== Proteins co-purifying with Strep-HA-tagged SLC4A4 (NBCe1) from human HEK293 cells ==

SLC4A4 encodes the electrogenic sodium bicarbonate cotransporter NBCe1, which moves bicarbonate across the basolateral membrane of kidney proximal tubule and pancreatic duct cells. A Strep-HA-tagged version was induced with doxycycline in human HEK293 cells and pulled down on StrepTactin beads. The co-purifying proteins were compared with pull-downs of a GFP control bait. The experiment belongs to a survey of interaction partners across the human solute carrier superfamily.

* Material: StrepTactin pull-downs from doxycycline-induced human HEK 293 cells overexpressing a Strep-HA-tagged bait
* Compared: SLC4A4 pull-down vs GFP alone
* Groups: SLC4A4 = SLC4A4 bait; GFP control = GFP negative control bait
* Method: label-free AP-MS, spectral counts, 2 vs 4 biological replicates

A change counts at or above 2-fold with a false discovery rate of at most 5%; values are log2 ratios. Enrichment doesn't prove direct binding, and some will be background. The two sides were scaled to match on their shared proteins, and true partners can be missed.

Of 2833 proteins tested, 71 were enriched.

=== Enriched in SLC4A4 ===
gene	name	log2_fold_change
SLC4A4	Electrogenic sodium bicarbonate cotransporter 1	+11.6
PRKAG1	5'-AMP-activated protein kinase subunit gamma-1	+7.0
CSNK2A1	Casein kinase II subunit alpha	+5.9
WDR6	tRNA (34-2'-O)-methyltransferase regulator WDR6	+5.2
AP2B1	AP-2 complex subunit beta	+5.1
GALNT7	N-acetylgalactosaminyltransferase 7	+4.9
CISD2	CDGSH iron-sulfur domain-containing protein 2	+4.7
VAPA	Vesicle-associated membrane protein-associated protein A	+4.5
PIK3R2	Phosphatidylinositol 3-kinase regulatory subunit beta	+4.4
CSNK2B	Casein kinase II subunit beta	+4.3
SAP18	Histone deacetylase complex subunit SAP18	+4.2
PPIB	Peptidyl-prolyl cis-trans isomerase B	+4.2
LANCL2	LanC-like protein 2	+4.1
TMEM33	Transmembrane protein 33	+4.0
RNPS1	RNA-binding protein with serine-rich domain 1	+3.9
MAPRE1	Microtubule-associated protein RP/EB family member 1	+3.9
SRRM2	Serine/arginine repetitive matrix protein 2	+3.8
RPN2	Dolichyl-diphosphooligosaccharide--protein glycosyltransferase subunit 2	+2.9
CKAP4	Cytoskeleton-associated protein 4	+2.7
IRS4	Insulin receptor substrate 4	+1.5

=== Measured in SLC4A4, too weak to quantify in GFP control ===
gene_name	description	replicates_detected
AHCYL1	S-adenosylhomocysteine hydrolase-like protein 1	2/2
PRKAA1	5'-AMP-activated protein kinase catalytic subunit alpha-1	2/2
PRKAB1	5'-AMP-activated protein kinase subunit beta-1	2/2
AHCYL2	Adenosylhomocysteinase 3	2/2
SLC12A2	Solute carrier family 12 member 2	2/2
CLGN	Calmegin	2/2
PRKAB2	5'-AMP-activated protein kinase subunit beta-2	2/2
PRKAA2	5'-AMP-activated protein kinase catalytic subunit alpha-2	2/2
PLK1	Serine/threonine-protein kinase PLK1	2/2
PRKAG2	5'-AMP-activated protein kinase subunit gamma-2	2/2
CSNK2A2	Casein kinase II subunit alpha'	2/2
SEC63	Translocation protein SEC63 homolog	2/2
CHPF2	Chondroitin sulfate glucuronyltransferase	2/2
PNN	Pinin	2/2
FAM20B	Glycosaminoglycan xylosylkinase	2/2
CHSY1	Chondroitin sulfate synthase 1	2/2
COCH	Cochlin	2/2
STT3B	Dolichyl-diphosphooligosaccharide--protein glycosyltransferase subunit STT3B	2/2
EPDR1	Mammalian ependymin-related protein 1	2/2
AP2A1	AP-2 complex subunit alpha-1	2/2
SEL1L	Protein sel-1 homolog 1	2/2
B3GALT6	Beta-1,3-galactosyltransferase 6	2/2
SLC4A8	Electroneutral sodium bicarbonate exchanger 1	2/2
SLC4A7	Sodium bicarbonate cotransporter 3	2/2
DIPK2A	Divergent protein kinase domain 2A	2/2
FNDC3A	Fibronectin type-III domain-containing protein 3A	2/2
MLEC	Malectin	2/2
RAB14	Ras-related protein Rab-14	2/2
TMBIM6	Bax inhibitor 1	2/2
BAG5	BAG family molecular chaperone regulator 5	2/2
OCRL	Inositol polyphosphate 5-phosphatase OCRL	2/2
THEM6	Protein THEM6	2/2
PTPRF	Receptor-type tyrosine-protein phosphatase F	2/2
AP2M1	AP-2 complex subunit mu	2/2
TMEM43	Transmembrane protein 43	2/2
FTSJ1	tRNA (cytidine(32)/guanosine(34)-2'-O)-methyltransferase	2/2
GOLGA5	Golgin subfamily A member 5	2/2
TFRC	Transferrin receptor protein 1	2/2
RETREG3	Reticulophagy regulator 3	2/2
DGKE	Diacylglycerol kinase epsilon	2/2
RABL3	Rab-like protein 3	2/2
HM13	Signal peptide peptidase	2/2
AP2S1	AP-2 complex subunit sigma	2/2
PRDX5	Peroxiredoxin-5, mitochondrial	2/2
ATAD1	Outer mitochondrial transmembrane helix translocase	2/2
TMX4	Thioredoxin-related transmembrane protein 4	2/2
ZCCHC10	Zinc finger CCHC domain-containing protein 10	2/2
ATP2C1	Calcium-transporting ATPase type 2C member 1	2/2
JPH1	Junctophilin-1	2/2
EDEM3	ER degradation-enhancing alpha-mannosidase-like protein 3	2/2
AUP1	Lipid droplet-regulating VLDL assembly factor AUP1	2/2

Catalytic, beta and gamma subunits of AMP-activated protein kinase (PRKAA1/2, PRKAB1/2, PRKAG1/2) and all three subunits of casein kinase 2 co-purify with the bait, pointing to kinase complexes that may regulate the transporter. AHCYL1 (IRBIT), a known activator of NBCe1, and its paralogue AHCYL2 are also detected only with the bait. ER proteins such as VAPA, CISD2, RPN2 and SEC63 reflect the biosynthetic route of the overexpressed transporter.